**LOC544237 – Dihydrolipoyl dehydrogenase, Solanum lycopersicum [Q8GT30]**

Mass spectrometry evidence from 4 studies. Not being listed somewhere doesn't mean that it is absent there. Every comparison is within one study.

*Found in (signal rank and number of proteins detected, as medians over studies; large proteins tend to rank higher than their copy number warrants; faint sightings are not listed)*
stamen  rank 140 of 2100 (1 study)
leaf  rank 200 of 2100 (1 study)

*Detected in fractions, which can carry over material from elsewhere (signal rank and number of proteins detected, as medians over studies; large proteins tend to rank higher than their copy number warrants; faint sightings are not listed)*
leaf, apoplast  rank 90 of 520 (1 study)
phloem exudate  rank 230 of 1900 (1 study)